# Tbc1d23 TBC1 domain family member 23, Mus musculus

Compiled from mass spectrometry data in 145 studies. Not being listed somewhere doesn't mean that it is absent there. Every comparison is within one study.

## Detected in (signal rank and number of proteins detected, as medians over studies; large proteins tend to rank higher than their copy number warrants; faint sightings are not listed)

* mini-oocytes [rank 1600 of 6000 (1 study)]
* B16-F10 cells [rank 1900 of 7400 (1 study)]
* podocytes [rank 1900 of 7400 (1 study)]
* primary myoblasts [rank 2200 of 6000 (1 study)]
* RAW264.7 cells [rank 2000 of 4900 (5 studies, 670 to 3100)]
* nucleus pulposus [rank 1900 of 4300 (1 study)]
* pancreas [rank 2500 of 7400 (2 studies, 1600 to 3400)]
* RAW264.7 cells (Mus musculus with Streptococcus suis) [rank 1600 of 2800 (1 study)]
* GT1-7 cells [rank 1800 of 3700 (1 study)]
* pancreatic islets [rank 2400 of 5900 (5 studies, 1400 to 4800)]
* round spermatids [rank 2700 of 7000 (1 study)]
* spermatocytes [rank 2800 of 7000 (1 study)]
* lung neutrophils [rank 2100 of 3800 (1 study)]
* stomach [rank 2900 of 7100 (1 study)]
* N9 microglia [rank 2900 of 6300 (1 study)]
* cortical astrocytes [rank 2900 of 6500 (1 study)]
* J774A.1 cells [rank 2800 of 5900 (1 study)]
* heart left ventricle [rank 2600 of 5000 (1 study)]
* fibroblasts [rank 3300 of 7900 (1 study)]
* epididymal white adipose tissue [rank 2500 of 4400 (1 study)]
* lung fibroblasts [rank 3200 of 7100 (1 study)]
* small intestine [rank 2800 of 5200 (1 study)]
* large intestine [rank 3300 of 7300 (1 study)]
* C2C12 myotubes [rank 2900 of 5400 (2 studies, 2400 to 3300)]
* bone marrow [rank 3100 of 6200 (1 study)]
* preosteoclasts [rank 2900 of 5600 (1 study)]
* C2C12 cells [rank 3100 of 6100 (2 studies, 2700 to 3400)]
* IMG microglial cells [rank 3500 of 7700 (2 studies, 3300 to 3700)]
* Neuro-2a cells [rank 3400 of 7200 (2 studies, 2600 to 4100)]
* AML cells [rank 3000 of 5600 (1 study)]
* BV-2 cells [rank 3700 of 8100 (1 study)]
* inhibitory forebrain neurons [rank 2600 of 3800 (1 study)]
* lung [rank 3500 of 6800 (6 studies, 3000 to 6200)]
* NSC-34 cells [rank 3400 of 6300 (1 study)]
* gonadal adipose tissue [rank 3400 of 6400 (1 study)]
* MH22a cells [rank 3500 of 6300 (1 study)]
* cortical neurons [rank 3600 of 6900 (3 studies, 3300 to 3900)]
* brain [rank 3800 of 7400 (9 studies, middle half 2700 to 4100)]
* iKras PDAC cells [rank 3100 of 5100 (1 study)]
* striatum [rank 4000 of 8300 (2 studies, 3200 to 4800)]
* kidney glomerulus [rank 4100 of 8800 (1 study)]
* embryonic fibroblasts [rank 3900 of 7700 (7 studies, 2900 to 5600)]
* intestinal epithelial cells [rank 3800 of 7300 (1 study)]
* embryonic stem cells [rank 3700 of 6800 (6 studies, 3000 to 4800)]
* testis [rank 4100 of 8400 (3 studies, 3900 to 4800)]
* colon epithelial cells [rank 3800 of 7300 (2 studies, 3000 to 4700)]
* sciatic nerve [rank 3700 of 6700 (4 studies, 2000 to 4500)]
* cardiac outflow tract [rank 3600 of 6200 (1 study)]
* B16 cells [rank 3400 of 5600 (1 study)]
* blastocyst [rank 3300 of 5200 (2 studies, 3100 to 3500)]
* NIH-3T3 cells [rank 3800 of 6800 (1 study)]
* bEnd.3 cells [rank 3500 of 5600 (1 study)]
* immortalized bone marrow-derived macrophages [rank 3400 of 5400 (2 studies, 2500 to 4300)]
* cerebellum [rank 3900 of 6900 (3 studies, 3100 to 4700)]
* retina [rank 3800 of 6500 (2 studies, 3400 to 4100)]
* prefrontal cortex [rank 3500 of 5600 (2 studies, 3200 to 3900)]
* LLC cells [rank 3500 of 5500 (1 study)]
* subcutaneous white adipose tissue [rank 3700 of 6100 (1 study)]
* paw skin [rank 4000 of 6900 (2 studies, 3600 to 4300)]
* lung tumor [rank 3600 of 5500 (1 study)]
* spinal cord [rank 4000 of 6900 (1 study)]
* liver [rank 4400 of 8300 (6 studies, 3200 to 6000)]
* dorsal root ganglion [rank 4500 of 8800 (2 studies, 4300 to 4800)]
* kidney tubules [rank 3800 of 6100 (2 studies)]
* colon [rank 4800 of 9400 (2 studies, 4000 to 5500)]
* spermatogonia [rank 4300 of 7300 (1 study)]
* thalamus [rank 4700 of 8800 (1 study)]
* hippocampus [rank 4300 of 7300 (4 studies, 2200 to 5000)]
* Ba/F3 cells [rank 3800 of 5700 (1 study)]
* brown adipose tissue [rank 3900 of 5700 (2 studies, 3600 to 4200)]
* primary neurons [rank 5000 of 9200 (1 study)]
* microglia [rank 4400 of 7200 (4 studies, 3700 to 6500)]
* kidney [rank 4700 of 7900 (5 studies, 4000 to 5500)]
* thoracic aorta [rank 4700 of 7900 (1 study)]
* MIN6 cells [rank 4800 of 8300 (1 study)]
* bone marrow-derived macrophages [rank 4200 of 6200 (5 studies, 1600 to 4800)]
* cerebral cortex [rank 4600 of 7100 (4 studies, 3100 to 4800)]
* gonadal white adipocytes [rank 4700 of 7600 (1 study)]
* cultured microglia [rank 4600 of 7000 (1 study)]
* Hepa 1-6 cells [rank 4800 of 7800 (1 study)]
* adipose tissue [rank 4500 of 6500 (1 study)]
* glomeruli [rank 5700 of 9700 (1 study)]
* B cells [rank 5000 of 7500 (1 study)]
* CD8+ T cells [rank 5100 of 7700 (2 studies)]
* spinal cord stem cell cultures [rank 5100 of 7700 (1 study)]
* hepatoma cells [rank 5500 of 8600 (1 study)]
* spinal cord macrophages [rank 5500 of 8400 (1 study)]
* subcutaneous adipose tissue [rank 5600 of 8700 (1 study)]
* visceral adipose tissue [rank 5800 of 8700 (1 study)]

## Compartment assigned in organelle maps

* cytoplasm [liver]

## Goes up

* liver of male C57BL/6 mice; NPLC0393 vs no NPLC0393, both with CCl4: 1.8x (n=3)
* cytoplasmic fraction of livers from 3-month-old C57BL/6 mice; hepatocyte-specific Atg7 knockout vs control: 17x
* cytoplasmic fraction of livers from 3-month-old C57BL/6 mice; hepatocyte Atg7 knockout with p62 S351A vs control: 5.8x
* quiescent primary lung fibroblasts from mice, grown to confluence in culture; 32 °C vs 37 °C, both in 350 mOsm/l medium: 1.3x (n=2)
* mouse MH22a hepatoma cells; tirapazamine-resistant subline (kept in 5 µM tirapazamine) vs parental line: 1.4x (n=3)
* oocyte-like cells (mini-oocytes) induced in culture from mouse embryonic stem cells vs fully grown oocytes collected from ovaries of mice; 4F mini-oocytes (day 21) vs in vivo fully grown oocytes: 6x (n=3)
* oocyte-like cells (mini-oocytes) induced in culture from mouse embryonic stem cells vs fully grown oocytes collected from ovaries of mice; 8F mini-oocytes (day 21) vs in vivo fully grown oocytes: 4.1x (n=3)

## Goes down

* B cells purified from lymph nodes of adult C57BL/6 mice; anti-CD40 (40 h) vs naive: 1.8x (n=3)
* brain of C57BL/6J mice; 4 weeks vs 1 week of age: 2.1x (n=9)
* mouse E14Tg2a embryonic stem cells; CHIR99021 only (PD0325901 withdrawn) for 1 day vs 2iL: 1.9x (n=3)
* intestinal epithelial cells isolated from the colon of mice; wild-type Citrobacter rodentium infection vs uninfected: 1.3x (n=2)
* liver of male C57BL/6 mice; CCl4 vs olive oil control: 1.4x (n=3)
* oocytes isolated from mouse ovaries; postnatal day 5 vs day 2: 2.6x (n=6)
* sciatic nerve of C57BL/6J mice; 14-week-old vs 4-week-old females: 1.7x (n=3)

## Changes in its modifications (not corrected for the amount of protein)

* S521 phosphorylation (Q8K0F1): isolated pancreatic islets of mice; norepinephrine (30 min) vs untreated: 1.6x lower (n=3)